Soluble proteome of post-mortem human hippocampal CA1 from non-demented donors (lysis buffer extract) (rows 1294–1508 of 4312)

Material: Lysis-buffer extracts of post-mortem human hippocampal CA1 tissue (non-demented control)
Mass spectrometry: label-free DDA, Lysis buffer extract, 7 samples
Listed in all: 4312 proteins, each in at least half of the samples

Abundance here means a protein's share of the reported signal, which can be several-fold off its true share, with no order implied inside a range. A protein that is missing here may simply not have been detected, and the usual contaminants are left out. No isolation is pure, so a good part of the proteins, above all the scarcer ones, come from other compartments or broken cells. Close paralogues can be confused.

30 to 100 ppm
ACAN Aggrecan core protein  known location: secreted and extracellular space
ACO1 Cytoplasmic aconitate hydratase  known location: cytoplasm and cytosol
ACSL3 Fatty acid CoA ligase Acsl3  known location: mitochondrion and peroxisome
ANXA11 Annexin A11  known location: cytoplasm and melanosome
ANXA4 Annexin A4  known location: zymogen granule membrane
ANXA7 Annexin A7
AP1B1 AP-1 complex subunit beta-1  known location: Golgi and cytoplasmic vesicle
APMAP Adipocyte plasma membrane-associated protein  known location: membrane
ARL6IP1 ADP-ribosylation factor-like protein 6-interacting protein 1  known location: endomembrane system and endoplasmic reticulum
ASL Argininosuccinate lyase
ATP2A2 Sarcoplasmic/endoplasmic reticulum calcium ATPase 2  known location: endoplasmic reticulum and sarcoplasmic reticulum membrane
ATP5MJ ATP synthase F(0) complex subunit j, mitochondrial  known location: mitochondrion
BCAM Basal cell adhesion molecule  known location: cell membrane
BLMH Bleomycin hydrolase  known location: cytoplasm and cytoplasmic granule
BOLA3 BolA-like protein 3  known location: mitochondrion
BRK1 Protein BRICK1  known location: cytoplasm and cytoskeleton
BZW2 eIF5-mimic protein 1  known location: cytoplasm
C1orf198 Uncharacterized protein C1orf198  known location: cytoplasm
C9 Complement component C9  known location: secreted and target cell membrane
CADPS Calcium-dependent secretion activator 1  known location: synapse and cytoplasmic vesicle
CARS1 Cysteine--tRNA ligase, cytoplasmic  known location: cytoplasm
CAVIN1 Caveolae-associated protein 1  known location: membrane and caveola
CEP170B Centrosomal protein of 170 kDa protein B  known location: cytoplasm and cytoskeleton
CHCHD4 Mitochondrial intermembrane space import and assembly protein 40  known location: mitochondrion
CHMP1A Charged multivesicular body protein 1a  known location: cytoplasm and endosome membrane
CISD1 CDGSH iron-sulfur domain-containing protein 1  known location: mitochondrion
CLIC4 Chloride intracellular channel protein 4  known location: cytoplasm and cytoskeleton
CMBL Carboxymethylenebutenolidase homolog  known location: cytoplasm and cytosol
COPS6 COP9 signalosome complex subunit 6  known location: nucleus and cytoplasm
COX6A1 Cytochrome c oxidase subunit 6A1, mitochondrial  known location: mitochondrion
CPNE6 Copine-6  known location: cytoplasm and cell membrane
CPT1A Carnitine O-palmitoyltransferase 1, liver isoform  known location: mitochondrion
CRYBA2 Beta-crystallin A2
CRYBA4 Beta-crystallin A4
CRYBB3 Beta-crystallin B3
CTBP1 C-terminal-binding protein 1  known location: cytoplasm and nucleus
CTPS2 CTP synthase 2
DCTN3 Dynactin subunit 3  known location: cytoplasm and cytoskeleton
DDX3X ATP-dependent RNA helicase DDX3X  known location: cell membrane and nucleus
DIABLO Diablo IAP-binding mitochondrial protein  known location: mitochondrion and cytoplasm
DIP2B Disco-interacting protein 2 homolog B  known location: cell projection and dendrite
DLG2 Disks large homolog 2  known location: cell membrane and postsynaptic density
DNAJC8 DnaJ homolog subfamily C member 8  known location: nucleus
DNPH1 5-hydroxymethyl-dUMP N-hydrolase  known location: cytoplasm and nucleus
DPM3 Dolichol-phosphate mannosyltransferase subunit 3  known location: endoplasmic reticulum
DPP7 Dipeptidyl peptidase 2  known location: lysosome and cytoplasmic vesicle
DPY30 Protein dpy-30 homolog  known location: nucleus and Golgi
DSP Desmoplakin  known location: cell junction and desmosome
DTD1 D-aminoacyl-tRNA deacylase 1  known location: nucleus and cytoplasm
DYNLT3 Dynein light chain Tctex-type 3  known location: nucleus and cytoplasm
ECI1 Enoyl-CoA delta isomerase 1, mitochondrial  known location: mitochondrion
EHD3 EH domain-containing protein 3  known location: recycling endosome membrane and cell membrane
EIF4A1 Eukaryotic initiation factor 4A-I  known location: cytoplasm and perinuclear region
EML2 Echinoderm microtubule-associated protein-like 2  known location: cytoplasm and cytoskeleton
ENOPH1 Enolase-phosphatase E1  known location: cytoplasm and nucleus
ENPP6 Glycerophosphocholine cholinephosphodiesterase ENPP6  known location: cell membrane
EPB41 Protein 4.1  known location: cytoplasm and cytoskeleton
EPHX2 Bifunctional epoxide hydrolase 2  known location: cytoplasm and peroxisome
EPPK1 Epiplakin  known location: cytoplasm and cytoskeleton
ERLIN2 Erlin-2  known location: endoplasmic reticulum
FAH Fumarylacetoacetase
FAM177A1 Protein FAM177A1
FGB Fibrinogen beta chain  known location: secreted
FHL1 Four and a half LIM domains protein 1  known location: cytoplasm and nucleus
FOLH1 Glutamate carboxypeptidase 2  known location: cell membrane and cytoplasm
FUNDC2 FUN14 domain-containing protein 2  known location: mitochondrion and nucleus
GGH Gamma-glutamyl hydrolase  known location: secreted and extracellular space
GK Glycerol kinase  known location: mitochondrion and nucleus
GLG1 Golgi apparatus protein 1  known location: Golgi and cytoplasm
GLRX5 Glutaredoxin-related protein 5, mitochondrial  known location: mitochondrion
GMFG Glia maturation factor gamma
GNAI1 Guanine nucleotide-binding protein G(i) subunit alpha-1  known location: nucleus and cytoplasm
GNAS Guanine nucleotide-binding protein G(s) subunit alpha isoforms XLas  known location: cell membrane and apical cell membrane
GPD1 Glycerol-3-phosphate dehydrogenase [NAD(+)], cytoplasmic  known location: cytoplasm
GPM6B Neuronal membrane glycoprotein M6-b  known location: cell membrane
GPRIN3 G protein-regulated inducer of neurite outgrowth 3
H1-0 Histone H1.0  known location: nucleus and chromosome
H2BC21 Histone H2B type 2-E  known location: nucleus and chromosome
HGS Hepatocyte growth factor-regulated tyrosine kinase substrate  known location: cytoplasm and early endosome membrane
HNRNPUL2 Heterogeneous nuclear ribonucleoprotein U-like protein 2  known location: nucleus
HSDL2 Hydroxysteroid dehydrogenase-like protein 2  known location: peroxisome and mitochondrion
HSPG2 Basement membrane-specific heparan sulfate proteoglycan core protein  known location: secreted and extracellular space
HTRA1 Serine protease HTRA1  known location: cell membrane and secreted
HYCC2 Hyccin 2  known location: cytoplasm and cytosol
IGHM Immunoglobulin heavy constant mu  known location: secreted and cell membrane
IL6ST Interleukin-6 receptor subunit beta  known location: cell membrane and secreted
ITGAV Integrin alpha-V  known location: cell membrane and cell junction
JUP Junction plakoglobin  known location: cell junction and adherens junction
KIAA1191 Putative monooxygenase p33MONOX  known location: cytoplasm
KPNB1 Importin subunit beta-1  known location: cytoplasm and nucleus
KYAT1 Kynurenine--oxoglutarate transaminase 1  known location: cytoplasm and cytosol
LARP1 La-related protein 1  known location: cytoplasm and cytoplasmic granule
LNPK Endoplasmic reticulum junction formation protein lunapark  known location: endoplasmic reticulum
LSM7 U6 snRNA-associated Sm-like protein LSm7  known location: nucleus
LSM8 U6 snRNA-associated Sm-like protein LSm8  known location: nucleus
LSS Lanosterol synthase  known location: endoplasmic reticulum
LZTS1 Leucine zipper putative tumor suppressor 1  known location: cytoplasm and cell membrane
MAN2C1 Alpha-mannosidase 2C1  known location: cytoplasm
MBLAC2 Acyl-coenzyme A thioesterase MBLAC2  known location: endoplasmic reticulum and cell membrane
ME2 NAD-dependent malic enzyme, mitochondrial  known location: mitochondrion
MESD LRP chaperone MESD  known location: endoplasmic reticulum
MOG Myelin-oligodendrocyte glycoprotein  known location: cell membrane
MPP2 MAGUK p55 subfamily member 2  known location: cytoplasm and cytoskeleton
MRPL12 Large ribosomal subunit protein bL12m  known location: mitochondrion
MTURN Maturin  known location: cytoplasm
MYH10 Myosin-10  known location: cell projection and lamellipodium
MYL4 Myosin light chain 4
MYLK Myosin light chain kinase, smooth muscle  known location: cytoplasm and cell projection
MYO5A Unconventional myosin-Va
NAPB Beta-soluble NSF attachment protein  known location: membrane
NDUFA8 NADH dehydrogenase [ubiquinone] 1 alpha subcomplex subunit 8  known location: mitochondrion
NDUFA9 NADH dehydrogenase [ubiquinone] 1 alpha subcomplex subunit 9, mitochondrial  known location: mitochondrion
NDUFAF2 NADH dehydrogenase [ubiquinone] 1 alpha subcomplex assembly factor 2  known location: mitochondrion
NDUFS3 NADH dehydrogenase [ubiquinone] iron-sulfur protein 3, mitochondrial  known location: mitochondrion
NECTIN2 Nectin-2  known location: cell membrane
NHERF2 Na(+)/H(+) exchange regulatory cofactor NHE-RF2  known location: endomembrane system and nucleus
NPC2 NPC intracellular cholesterol transporter 2  known location: secreted and endoplasmic reticulum
NPEPL1 Probable aminopeptidase NPEPL1
NPTN Neuroplastin  known location: cell membrane and postsynaptic density
NQO1 NAD(P)H dehydrogenase [quinone] 1  known location: cytoplasm and cytosol
NT5C 5'(3')-deoxyribonucleotidase, cytosolic type  known location: cytoplasm
OGDHL 2-oxoglutarate dehydrogenase-like, mitochondrial  known location: mitochondrion
OGFRL1 Opioid growth factor receptor-like protein 1
PALLD Palladin  known location: cytoplasm and cytoskeleton
PCBP1 Poly(rC)-binding protein 1  known location: nucleus and cytoplasm
PCP4L1 Purkinje cell protein 4-like protein 1
PCYT2 Ethanolamine-phosphate cytidylyltransferase
PDCD6IP Programmed cell death 6-interacting protein  known location: cytoplasm and cytosol
PDE6A Rod cGMP-specific 3',5'-cyclic phosphodiesterase subunit alpha  known location: cell membrane and cell projection
PDLIM3 PDZ and LIM domain protein 3  known location: cytoplasm and myofibril
PEX19 Peroxisomal biogenesis factor 19  known location: cytoplasm and peroxisome
PICALM Phosphatidylinositol-binding clathrin assembly protein  known location: cell membrane and membrane
PITRM1 Presequence protease, mitochondrial  known location: mitochondrion
PLCD1 1-phosphatidylinositol 4,5-bisphosphate phosphodiesterase delta-1
PLPBP Pyridoxal phosphate homeostasis protein
PLXNB1 Plexin-B1  known location: cell membrane and secreted
PPIB Peptidyl-prolyl cis-trans isomerase B  known location: virion and endoplasmic reticulum
PPP1R11 E3 ubiquitin-protein ligase PPP1R11
PPP1R7 Protein phosphatase 1 regulatory subunit 7  known location: nucleus
PPP1R9B Neurabin-2  known location: cytoplasm and cytoskeleton
PRCP Lysosomal Pro-X carboxypeptidase  known location: lysosome
PRKAR2B cAMP-dependent protein kinase type II-beta regulatory subunit  known location: cytoplasm and cell membrane
PRPF8 Pre-mRNA-processing-splicing factor 8  known location: nucleus
PRRT3 Proline-rich transmembrane protein 3  known location: membrane
PRX Periaxin  known location: cell membrane and nucleus
PSMB9 Proteasome subunit beta type-9  known location: cytoplasm and nucleus
PSMD10 26S proteasome non-ATPase regulatory subunit 10  known location: cytoplasm and nucleus
PSMD3 26S proteasome non-ATPase regulatory subunit 3
PSMD5 26S proteasome non-ATPase regulatory subunit 5
PTK2B Protein-tyrosine kinase 2-beta  known location: cytoplasm and perinuclear region
QPRT Nicotinate-nucleotide pyrophosphorylase [carboxylating]
RAB1B Ras-related protein Rab-1B  known location: cytoplasm and membrane
RAB2A Ras-related protein Rab-2A  known location: endoplasmic reticulum and melanosome
RABL3 Rab-like protein 3
RACK1 Small ribosomal subunit protein RACK1  known location: cell membrane and cytoplasm
RAP1B Ras-related protein Rap-1b  known location: cell membrane and cytoplasm
RCC1 Regulator of chromosome condensation  known location: nucleus and chromosome
RFX5 DNA-binding protein RFX5  known location: nucleus
RMDN3 Regulator of microtubule dynamics protein 3  known location: mitochondrion and cytoplasm
RPL13 Large ribosomal subunit protein eL13  known location: cytoplasm
RPLP0 Large ribosomal subunit protein uL10  known location: nucleus and cytoplasm
RPS21 Small ribosomal subunit protein eS21  known location: cytoplasm and cytosol
RPS28 Small ribosomal subunit protein eS28  known location: cytoplasm and cytosol
S100A8 Protein S100-A8  known location: secreted and cytoplasm
SAA1 Serum amyloid A-1 protein  known location: secreted
SARS1 Serine--tRNA ligase, cytoplasmic  known location: cytoplasm and nucleus
SCOC Short coiled-coil protein  known location: Golgi and cytoplasm
SDHAF4 Succinate dehydrogenase assembly factor 4, mitochondrial  known location: mitochondrion
SELENOT Thioredoxin reductase-like selenoprotein T  known location: endoplasmic reticulum
SEPTIN3 Neuronal-specific septin-3  known location: cytoplasm and cytoskeleton
SEPTIN6 Septin-6  known location: cytoplasm and cytoskeleton
SF1 Splicing factor 1  known location: nucleus
SF3A1 Splicing factor 3A subunit 1  known location: nucleus
SH3BGRL2 SH3 domain-binding glutamic acid-rich-like protein 2  known location: nucleus
SHMT2 Serine hydroxymethyltransferase, mitochondrial  known location: mitochondrion and cytoplasm
SLC12A5 Solute carrier family 12 member 5  known location: cell membrane and cell projection
SLC3A2 Amino acid transporter heavy chain SLC3A2  known location: apical cell membrane and cell membrane
SLC44A1 Choline transporter-like protein 1  known location: cell membrane and mitochondrion
SLC4A10 Sodium-driven chloride bicarbonate exchanger  known location: basolateral cell membrane and apical cell membrane
SLC4A2 Anion exchange protein 2  known location: apical cell membrane and basolateral cell membrane
SLC7A14 Solute carrier family 7 member 14  known location: lysosome
SNRPA U1 small nuclear ribonucleoprotein A  known location: nucleus
SNRPD2 Small nuclear ribonucleoprotein Sm D2  known location: cytoplasm and cytosol
SRSF1 Serine/arginine-rich splicing factor 1  known location: cytoplasm and nucleus
SRSF6 Serine/arginine-rich splicing factor 6  known location: nucleus
STIM1 Stromal interaction molecule 1  known location: cell membrane and endoplasmic reticulum
STOML2 Stomatin-like protein 2, mitochondrial  known location: cell membrane and mitochondrion
TBC1D10B TBC1 domain family member 10B  known location: cytoplasm and cell membrane
TCEA1 Transcription elongation factor A protein 1  known location: nucleus
TMEM43 Transmembrane protein 43  known location: endoplasmic reticulum and nucleus
TMPO Lamina-associated polypeptide 2, isoform alpha  known location: nucleus and chromosome
TNIK TRAF2 and NCK-interacting protein kinase  known location: nucleus and cytoplasm
TNS1 Tensin-1  known location: cell surface and cell junction
TOMM70 Mitochondrial import receptor subunit TOM70  known location: mitochondrion
TPM2 Tropomyosin beta chain  known location: cytoplasm and cytoskeleton
TSNAX Translin-associated protein X  known location: cytoplasm and perinuclear region
TUBB4B Tubulin beta-4B chain  known location: cytoplasm and cytoskeleton
TUFM Elongation factor Tu, mitochondrial  known location: mitochondrion
TXNDC12 Thioredoxin domain-containing protein 12  known location: endoplasmic reticulum
UBE2V1 Ubiquitin-conjugating enzyme E2 variant 1  known location: nucleus
UBQLN1 Ubiquilin-1  known location: cytoplasm and nucleus
UBXN7 UBX domain-containing protein 7  known location: nucleus
UNC119B Protein unc-119 homolog B  known location: cell projection and cilium
UQCRB Cytochrome b-c1 complex subunit 7  known location: mitochondrion
UQCRC2 Cytochrome b-c1 complex subunit 2, mitochondrial  known location: mitochondrion
USO1 General vesicular transport factor p115  known location: cytoplasm and cytosol
VBP1 Prefoldin subunit 3  known location: cytoplasm and nucleus
WASF3 Actin-binding protein WASF3  known location: cytoplasm and cytoskeleton
WDFY1 WD repeat and FYVE domain-containing protein 1  known location: early endosome
WDR47 WD repeat-containing protein 47  known location: cytoplasm and cytoskeleton
XPNPEP1 Xaa-Pro aminopeptidase 1  known location: cytoplasm and cytosol
XPOT Exportin-T  known location: nucleus and cytoplasm
XRCC6 X-ray repair cross-complementing protein 6  known location: nucleus and chromosome
YBX1 Y-box-binding protein 1  known location: cytoplasm and nucleus
ZNF428 Zinc finger protein 428